**ZRANB2 (Zinc finger Ran-binding domain-containing protein 2) in Bos taurus [A7YWH2]**

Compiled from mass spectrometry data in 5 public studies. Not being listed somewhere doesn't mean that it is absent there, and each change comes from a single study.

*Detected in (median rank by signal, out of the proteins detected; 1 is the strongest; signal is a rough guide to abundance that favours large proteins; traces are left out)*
* blastocyst; #1300 of 2300 (1 study)
* cumulus cells; #1400 of 2100 (1 study)
* anterior pituitary; #1900 of 3800 (1 study)
* arcuate nucleus; #2600 of 4300 (1 study)
* testis; #3000 of 4400 (1 study)